Title: COL15A1 – Collagen type XV alpha 1 chain, Canis lupus

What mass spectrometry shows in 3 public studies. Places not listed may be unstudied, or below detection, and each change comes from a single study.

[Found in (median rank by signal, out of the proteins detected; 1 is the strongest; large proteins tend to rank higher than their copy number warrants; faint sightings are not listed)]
* mammary tumor	rank 320 of 2000 (1 study)
* endothelial colony-forming cells	rank 4400 of 7200 (1 study)

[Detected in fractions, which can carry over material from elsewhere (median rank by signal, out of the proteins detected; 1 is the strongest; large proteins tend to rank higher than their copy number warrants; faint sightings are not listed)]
* cerebrospinal fluid, SEC fraction 4	rank 290 of 1100 (1 study)

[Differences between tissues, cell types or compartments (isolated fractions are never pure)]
* SEC fraction 3 (EV-enriched) vs intact CSF [pooled cerebrospinal fluid from dogs]: 10x higher (n=3)